Focal adhesion kinase 1 (PTK2) in Bos taurus

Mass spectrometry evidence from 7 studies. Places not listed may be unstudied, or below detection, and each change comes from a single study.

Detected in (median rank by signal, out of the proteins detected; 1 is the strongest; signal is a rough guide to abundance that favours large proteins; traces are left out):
- MDBK cells (Bos taurus with Caprine alphaherpesvirus 1)  no. 1400 of 3100 (1 study)
- MDBK cells  no. 1400 of 3100 (1 study)
- arcuate nucleus  no. 1800 of 4300 (1 study)
- kidney  no. 2200 of 5200 (1 study)
- granulosa cells  no. 2000 of 4100 (1 study)
- anterior pituitary  no. 2300 of 3800 (1 study)
- submandibular gland  no. 2100 of 3100 (1 study)
- testis  no. 2600 of 4400 (1 study)